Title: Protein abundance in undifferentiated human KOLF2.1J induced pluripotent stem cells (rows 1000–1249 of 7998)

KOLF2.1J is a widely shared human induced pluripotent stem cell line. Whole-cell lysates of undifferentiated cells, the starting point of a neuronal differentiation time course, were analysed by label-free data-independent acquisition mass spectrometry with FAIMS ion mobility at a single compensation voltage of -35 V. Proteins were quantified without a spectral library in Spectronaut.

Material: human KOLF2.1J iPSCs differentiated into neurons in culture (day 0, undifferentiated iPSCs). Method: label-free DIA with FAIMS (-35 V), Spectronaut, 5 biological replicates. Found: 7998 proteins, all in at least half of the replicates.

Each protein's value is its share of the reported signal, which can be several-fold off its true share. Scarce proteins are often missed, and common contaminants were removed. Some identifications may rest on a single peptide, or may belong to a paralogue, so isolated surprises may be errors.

1000. NAA50 – N-alpha-acetyltransferase 50; 0.018%
1001. TECR – Very-long-chain enoyl-CoA reductase; 0.018%
1002. OSBP – Oxysterol-binding protein 1; 0.018%
1003. CDK11B – Cyclin-dependent kinase 11B; 0.018%
1004. GTF2F1 – General transcription factor IIF subunit 1; 0.018%
1005. HSPA14 – Heat shock 70 kDa protein 14; 0.017%
1006. DNAJA3 – DnaJ homolog subfamily A member 3, mitochondrial; 0.017%
1007. EFL1 – Elongation factor-like GTPase 1; 0.017%
1008. MYG1 – MYG1 exonuclease; 0.017%
1009. BAG6 – Large proline-rich protein BAG6; 0.017%
1010. GNAO1 – Guanine nucleotide-binding protein G(o) subunit alpha; 0.017%
1011. TMEM97 – Sigma intracellular receptor 2; 0.017%
1012. TWF2 – Twinfilin-2; 0.017%
1013. YLPM1 – YLP motif-containing protein 1; 0.017%
1014. EIF3D – Eukaryotic translation initiation factor 3 subunit D; 0.017%
1015. RPL22L1 – Ribosomal protein eL22-like; 0.017%
1016. RAB1B – Ras-related protein Rab-1B; 0.017%
1017. GNPDA1 – Glucosamine-6-phosphate deaminase 1; 0.017%
1018. AGFG1 – Arf-GAP domain and FG repeat-containing protein 1; 0.017%
1019. A0A0B4J2A0 – Sedoheptulokinase; 0.017%
1020. USP9Y – Ubiquitin carboxyl-terminal hydrolase 9Y; 0.017%
1021. NUP214 – Nuclear pore complex protein Nup214; 0.017%
1022. RBM26 – RNA-binding protein 26; 0.017%
1023. POP7 – Ribonuclease P protein subunit p20; 0.017%
1024. FXR1 – RNA-binding protein FXR1; 0.017%
1025. SART1 – U4/U6.U5 tri-snRNP-associated protein 1; 0.017%
1026. AAMP – Angio-associated migratory cell protein; 0.017%
1027. ERP44 – Endoplasmic reticulum resident protein 44; 0.017%
1028. EXOC4 – Exocyst complex component 4; 0.017%
1029. PPP1R7 – Protein phosphatase 1 regulatory subunit 7; 0.017%
1030. ME2 – NAD-dependent malic enzyme, mitochondrial; 0.017%
1031. KIF5C – Kinesin heavy chain isoform 5C; 0.017%
1032. KHDRBS1 – KH domain-containing, RNA-binding, signal transduction-associated protein 1; 0.017%
1033. NUP54 – Nucleoporin p54; 0.017%
1034. NT5DC1 – 5'-nucleotidase domain-containing protein 1; 0.017%
1035. ZMYND8 – Zinc finger MYND-type containing 8; 0.017%
1036. GSN – Gelsolin; 0.017%
1037. ALPL – Alkaline phosphatase, tissue-nonspecific isozyme; 0.017%
1038. SAMM50 – Sorting and assembly machinery component 50 homolog; 0.017%
1039. LGMN – Legumain; 0.017%
1040. DNM2 – Dynamin-2; 0.017%
1041. CYCS – Cytochrome c; 0.017%
1042. RPL10A – Large ribosomal subunit protein uL1; 0.017%
1043. DNAJC2 – DnaJ homolog subfamily C member 2; 0.017%
1044. PDS5B – Sister chromatid cohesion protein PDS5 homolog B; 0.017%
1045. STK24 – non-specific serine/threonine protein kinase; 0.017%
1046. UBE2K – Ubiquitin-conjugating enzyme E2 K; 0.017%
1047. TOMM34 – Mitochondrial import receptor subunit TOM34; 0.017%
1048. M6PR – Cation-dependent mannose-6-phosphate receptor; 0.017%
1049. HDAC2 – Histone deacetylase 2; 0.017%
1050. GSTO1 – Glutathione S-transferase omega-1; 0.017%
1051. NOL6 – Nucleolar protein 6; 0.016%
1052. RRP1B – Ribosomal RNA processing protein 1 homolog B; 0.016%
1053. SCAND3 – SCAN domain-containing protein 3; 0.016%
1054. FAF2 – FAS-associated factor 2; 0.016%
1055. LRRC59 – Leucine-rich repeat-containing protein 59; 0.016%
1056. LRBA – Lipopolysaccharide-responsive and beige-like anchor protein; 0.016%
1057. RAD21 – Double-strand-break repair protein rad21 homolog; 0.016%
1058. CCDC124 – Coiled-coil domain-containing protein 124; 0.016%
1059. LUC7L2 – Luc7-like protein; 0.016%
1060. TRIP6 – Thyroid receptor-interacting protein 6; 0.016%
1061. MARCKSL1 – MARCKS-related protein; 0.016%
1062. PRRC2C – Proline rich coiled-coil 2C; 0.016%
1063. DNAJA2 – DnaJ homolog subfamily A member 2; 0.016%
1064. OPA1 – Dynamin-like GTPase OPA1, mitochondrial; 0.016%
1065. CELF1 – CUGBP Elav-like family member 1; 0.016%
1066. DERL2 – Derlin-2; 0.016%
1067. TOMM22 – Mitochondrial import receptor subunit TOM22 homolog; 0.016%
1068. NPC2 – NPC intracellular cholesterol transporter 2; 0.016%
1069. RRAS2 – Ras-related protein R-Ras2; 0.016%
1070. CACYBP – Calcyclin-binding protein; 0.016%
1071. CUL3 – Cullin-3; 0.016%
1072. CBL – E3 ubiquitin-protein ligase CBL; 0.016%
1073. GORASP2 – Golgi reassembly-stacking protein 2; 0.016%
1074. SELL – L-selectin; 0.016%
1075. CYFIP1 – Cytoplasmic FMR1-interacting protein 1; 0.016%
1076. AIMP2 – Aminoacyl tRNA synthase complex-interacting multifunctional protein 2; 0.016%
1077. DDX24 – ATP-dependent RNA helicase DDX24; 0.016%
1078. DR1 – Protein Dr1; 0.016%
1079. SF3A1 – Splicing factor 3A subunit 1; 0.016%
1080. PHF24 – PHD finger protein 24; 0.016%
1081. UTP18 – U3 small nucleolar RNA-associated protein 18 homolog; 0.016%
1082. CRABP1 – Cellular retinoic acid-binding protein 1; 0.016%
1083. RBM17 – Splicing factor 45; 0.016%
1084. RRP7A – Ribosomal RNA-processing protein 7 homolog A; 0.016%
1085. EXOSC2 – Exosome complex component RRP4; 0.016%
1086. CSTF1 – Cleavage stimulation factor subunit 1; 0.016%
1087. NUP35 – Nucleoporin NUP35; 0.016%
1088. ADAM10 – Disintegrin and metalloproteinase domain-containing protein 10; 0.016%
1089. MAT2B – Methionine adenosyltransferase 2 subunit beta; 0.016%
1090. GALNT7 – N-acetylgalactosaminyltransferase 7; 0.016%
1091. UQCRC1 – Cytochrome b-c1 complex subunit 1, mitochondrial; 0.016%
1092. SMPD4 – Sphingomyelin phosphodiesterase 4; 0.016%
1093. GATAD2A – Transcriptional repressor p66-alpha; 0.016%
1094. CSRP1 – Cysteine and glycine-rich protein 1; 0.016%
1095. GJA1 – Gap junction alpha-1 protein; 0.016%
1096. FTSJ3 – pre-rRNA 2'-O-ribose RNA methyltransferase FTSJ3; 0.016%
1097. DYNLL1/DYNLL2 – Dynein light chain 1, cytoplasmic; 0.016%
1098. IDH2 – Isocitrate dehydrogenase [NADP], mitochondrial; 0.016%
1099. ZMYM2 – Zinc finger MYM-type protein 2; 0.016%
1100. RAB6A – Ras-related protein Rab-6A; 0.016%
1101. MRPS5 – Small ribosomal subunit protein uS5m; 0.016%
1102. ALDH2 – Aldehyde dehydrogenase, mitochondrial; 0.016%
1103. PNN – Pinin; 0.016%
1104. NID2 – Nidogen-2; 0.016%
1105. RRM2 – Ribonucleoside-diphosphate reductase subunit M2; 0.016%
1106. RPS9 – Small ribosomal subunit protein uS4; 0.016%
1107. ARL1 – ADP-ribosylation factor-like protein 1; 0.016%
1108. NDUFB10 – NADH dehydrogenase [ubiquinone] 1 beta subcomplex subunit 10; 0.015%
1109. SUCLG1 – Succinate--CoA ligase [ADP/GDP-forming] subunit alpha, mitochondrial; 0.015%
1110. VASP – Vasodilator-stimulated phosphoprotein; 0.015%
1111. TSFM – Elongation factor Ts, mitochondrial; 0.015%
1112. EMC1 – ER membrane protein complex subunit 1; 0.015%
1113. LMNA – Prelamin-A/C; 0.015%
1114. DCTN1 – Dynactin subunit 1; 0.015%
1115. CTPS2 – CTP synthase 2; 0.015%
1116. TMSB10 – Thymosin beta-10; 0.015%
1117. RBM12 – RNA-binding protein 12; 0.015%
1118. EMD – Emerin; 0.015%
1119. GNB1 – Guanine nucleotide-binding protein G(I)/G(S)/G(T) subunit beta-1; 0.015%
1120. FERMT2 – Fermitin family homolog 2; 0.015%
1121. GNAQ – Guanine nucleotide-binding protein G(q) subunit alpha; 0.015%
1122. TNIK – TRAF2 and NCK-interacting protein kinase; 0.015%
1123. ARID1A – AT-rich interactive domain-containing protein 1A; 0.015%
1124. ARCN1 – Coatomer subunit delta; 0.015%
1125. ROMO1 – Reactive oxygen species modulator 1; 0.015%
1126. MAP2K6 – Dual specificity mitogen-activated protein kinase kinase 6; 0.015%
1127. CPSF2 – Cleavage and polyadenylation specificity factor subunit 2; 0.015%
1128. POLR2A – DNA-directed RNA polymerase II subunit RPB1; 0.015%
1129. VAPB – Vesicle-associated membrane protein-associated protein B/C; 0.015%
1130. LMAN1 – Protein ERGIC-53; 0.015%
1131. NIP7 – 60S ribosome subunit biogenesis protein NIP7 homolog; 0.015%
1132. H1-10 – Histone H1.10; 0.015%
1133. TJP2 – Tight junction protein 2; 0.015%
1134. PLS3 – Plastin-3; 0.015%
1135. BASP1 – Brain acid soluble protein 1; 0.015%
1136. IRF2BPL – Probable E3 ubiquitin-protein ligase IRF2BPL; 0.015%
1137. UBAP2 – Ubiquitin-associated protein 2; 0.015%
1138. GNL1 – Guanine nucleotide-binding protein-like 1; 0.015%
1139. SEC61A1 – Protein transport protein Sec61 subunit alpha isoform 1; 0.015%
1140. EXOSC6 – Exosome complex component MTR3; 0.015%
1141. UBA6 – Ubiquitin-like modifier-activating enzyme 6; 0.015%
1142. LARP4 – La-related protein 4; 0.015%
1143. SCRIB – Protein scribble homolog; 0.015%
1144. NOP9 – Nucleolar protein 9; 0.015%
1145. ANKHD1 – Ankyrin repeat and KH domain-containing protein 1; 0.015%
1146. ZCCHC3 – Zinc finger CCHC domain-containing protein 3; 0.015%
1147. MAP1S – Microtubule-associated protein 1S; 0.015%
1148. PRMT2 – Protein arginine N-methyltransferase 2; 0.015%, detected in 3 of 5
1149. EPPK1 – Epiplakin; 0.015%
1150. EXOSC10 – Exosome complex component 10; 0.015%
1151. YEATS4 – YEATS domain-containing protein 4; 0.015%
1152. SDC1 – Syndecan-1; 0.015%
1153. NID1 – Nidogen-1; 0.015%
1154. CRK – Adapter molecule crk; 0.015%
1155. CSK – Tyrosine-protein kinase CSK; 0.015%
1156. SCFD1 – Sec1 family domain-containing protein 1; 0.015%
1157. MTHFD2 – Bifunctional methylenetetrahydrofolate dehydrogenase/cyclohydrolase, mitochondrial; 0.015%
1158. TMED10 – Transmembrane emp24 domain-containing protein 10; 0.015%
1159. HNRNPLL – Heterogeneous nuclear ribonucleoprotein L-like; 0.015%
1160. PFKP – ATP-dependent 6-phosphofructokinase, platelet type; 0.015%
1161. BRD3 – Bromodomain-containing protein 3; 0.015%
1162. IARS2 – Isoleucine--tRNA ligase, mitochondrial; 0.015%
1163. NCBP1 – Nuclear cap-binding protein subunit 1; 0.015%
1164. RPF2 – Ribosome production factor 2 homolog; 0.015%
1165. ZC3HAV1 – Zinc finger CCCH-type antiviral protein 1; 0.015%
1166. SUB1 – Activated RNA polymerase II transcriptional coactivator p15; 0.015%
1167. STAU2 – Double-stranded RNA-binding protein Staufen homolog 2; 0.015%
1168. SSR1 – Translocon-associated protein subunit alpha; 0.015%
1169. PAK4 – Serine/threonine-protein kinase PAK 4; 0.015%
1170. DBNL – Drebrin-like protein; 0.014%
1171. PPT1 – Palmitoyl-protein thioesterase 1; 0.014%
1172. USP9X – Ubiquitin carboxyl-terminal hydrolase 9X; 0.014%
1173. NUBP2 – Cytosolic Fe-S cluster assembly factor NUBP2; 0.014%
1174. SHANK3 – SH3 and multiple ankyrin repeat domains protein 3; 0.014%
1175. SLC2A1 – Solute carrier family 2, facilitated glucose transporter member 1; 0.014%
1176. ALDH16A1 – Aldehyde dehydrogenase family 16 member A1; 0.014%
1177. TSR1 – Pre-rRNA-processing protein TSR1 homolog; 0.014%
1178. ASMTL – Probable bifunctional dTTP/UTP pyrophosphatase/methyltransferase protein; 0.014%
1179. SARS2 – Serine--tRNA ligase, mitochondrial; 0.014%
1180. SRPK1 – SRSF protein kinase 1; 0.014%
1181. ARL6IP5 – PRA1 family protein 3; 0.014%
1182. LIG3 – DNA ligase 3; 0.014%
1183. GNAI1 – Guanine nucleotide-binding protein G(i) subunit alpha-1; 0.014%
1184. ZNF638 – Zinc finger protein 638; 0.014%
1185. EIF4A3 – Eukaryotic initiation factor 4A-III; 0.014%
1186. CTCF – Transcriptional repressor CTCF; 0.014%
1187. AP1M2 – AP-1 complex subunit mu-2; 0.014%
1188. EXOSC4 – Exosome complex component RRP41; 0.014%
1189. PPIL4 – Peptidyl-prolyl cis-trans isomerase-like 4; 0.014%
1190. NRDC – Nardilysin; 0.014%
1191. DHX30 – ATP-dependent RNA helicase DHX30; 0.014%
1192. RRS1 – Ribosome biogenesis regulatory protein homolog; 0.014%
1193. DHFR – Dihydrofolate reductase; 0.014%
1194. SMARCC1 – SWI/SNF complex subunit SMARCC1; 0.014%
1195. CSRP2 – Cysteine and glycine-rich protein 2; 0.014%
1196. MBD3 – Methyl-CpG-binding domain protein 3; 0.014%
1197. RTN4 – Reticulon-4; 0.014%
1198. LRPAP1 – Alpha-2-macroglobulin receptor-associated protein; 0.014%
1199. GNA13 – Guanine nucleotide-binding protein subunit alpha-13; 0.014%
1200. PFKL – ATP-dependent 6-phosphofructokinase, liver type; 0.014%
1201. PFKM – ATP-dependent 6-phosphofructokinase, muscle type; 0.014%
1202. MACROH2A2 – Core histone macro-H2A.2; 0.014%
1203. PPP2R2A – Serine/threonine-protein phosphatase 2A 55 kDa regulatory subunit B alpha isoform; 0.014%
1204. PRPF40A – Pre-mRNA-processing factor 40 homolog A; 0.014%
1205. FIP1L1 – Pre-mRNA 3'-end-processing factor FIP1; 0.014%
1206. TRMT10C – tRNA methyltransferase 10 homolog C; 0.014%
1207. RRP1 – Ribosomal RNA processing protein 1 homolog A; 0.014%
1208. AAAS – Aladin; 0.014%
1209. GDI1 – Rab GDP dissociation inhibitor alpha; 0.014%
1210. SEPTIN11 – Septin-11; 0.014%
1211. LANCL2 – LanC-like protein 2; 0.014%
1212. TKFC – Triokinase/FMN cyclase; 0.014%
1213. GFM1 – Elongation factor G, mitochondrial; 0.014%
1214. ATP1B1 – Sodium/potassium-transporting ATPase subunit beta-1; 0.014%
1215. RO60 – RNA-binding protein RO60; 0.014%
1216. MTA3 – Metastasis-associated protein MTA3; 0.014%
1217. STX7 – Syntaxin-7; 0.014%
1218. BOP1 – Ribosome biogenesis protein BOP1; 0.014%
1219. MRPS18A – Large ribosomal subunit protein mL66; 0.014%
1220. WDR33 – pre-mRNA 3' end processing protein WDR33; 0.014%
1221. COPS2 – COP9 signalosome complex subunit 2; 0.014%
1222. TFAM – Transcription factor A, mitochondrial; 0.014%
1223. ISOC1 – Isochorismatase domain-containing protein 1; 0.014%
1224. RALY – RNA-binding protein Raly; 0.014%
1225. SKIC2 – Superkiller complex protein 2; 0.014%
1226. PLCG1 – 1-phosphatidylinositol 4,5-bisphosphate phosphodiesterase gamma-1; 0.014%
1227. MYO1B – Unconventional myosin-Ib; 0.014%
1228. ANKFY1 – Rabankyrin-5; 0.014%
1229. DCAF7 – DDB1- and CUL4-associated factor 7; 0.014%
1230. DDT – D-dopachrome decarboxylase; 0.014%
1231. CLUH – Clustered mitochondria protein homolog; 0.014%
1232. XPNPEP1 – Xaa-Pro aminopeptidase 1; 0.014%
1233. GLB1 – Beta-galactosidase; 0.014%
1234. RAE1 – mRNA export factor RAE1; 0.014%
1235. DTD1 – D-aminoacyl-tRNA deacylase 1; 0.014%
1236. SCAMP3 – Secretory carrier-associated membrane protein 3; 0.014%
1237. AP2A2 – AP-2 complex subunit alpha-2; 0.014%
1238. VKORC1 – Vitamin K epoxide reductase complex subunit 1; 0.014%
1239. PTBP2 – Polypyrimidine tract-binding protein 2; 0.014%
1240. PDAP1 – 28 kDa heat- and acid-stable phosphoprotein; 0.014%
1241. SH3BP1 – SH3 domain-binding protein 1; 0.014%
1242. MRPL24 – Large ribosomal subunit protein uL24m; 0.014%
1243. ANXA3 – Annexin A3; 0.014%
1244. MVD – Diphosphomevalonate decarboxylase; 0.014%
1245. PCK2 – Phosphoenolpyruvate carboxykinase [GTP], mitochondrial; 0.014%
1246. AASDHPPT – L-aminoadipate-semialdehyde dehydrogenase-phosphopantetheinyl transferase; 0.014%
1247. PUM1 – Pumilio homolog 1; 0.013%
1248. PPP2R5D – Serine/threonine-protein phosphatase 2A 56 kDa regulatory subunit delta isoform; 0.013%
1249. TCOF1 – Treacle ribosome biogenesis factor 1; 0.013%